**Phosphoglucomutase-2 (I79_022469) in Cricetulus griseus [G3IFE7]**

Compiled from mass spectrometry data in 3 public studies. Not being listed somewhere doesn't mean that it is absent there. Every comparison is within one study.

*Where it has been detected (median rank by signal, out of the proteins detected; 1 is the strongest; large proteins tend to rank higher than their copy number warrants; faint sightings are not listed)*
  CHO cells  #230 of 1100 (1 study)
  CHO-K1 cells  #490 of 910 (1 study)
  V79 cells  #1000 of 2200 (1 study)